# OsJ_16095 26S proteasome non-ATPase regulatory subunit 1 homolog in Oryza sativa

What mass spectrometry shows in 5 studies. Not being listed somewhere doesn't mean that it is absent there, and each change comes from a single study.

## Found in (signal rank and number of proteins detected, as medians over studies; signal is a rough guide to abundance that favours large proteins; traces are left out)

leaf: #730 of 7800 (3 studies, 660 to 4900)
cultured cells: #370 of 1900 (1 study)
seed: #960 of 6000 (1 study)

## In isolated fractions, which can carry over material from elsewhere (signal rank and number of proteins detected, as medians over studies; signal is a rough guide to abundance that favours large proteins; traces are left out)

leaf, plasma membrane: #110 of 2000 (1 study)
leaf sheath, plasma membrane: #380 of 1900 (1 study)
etiolated seedling, plasma membrane: #380 of 1500 (1 study)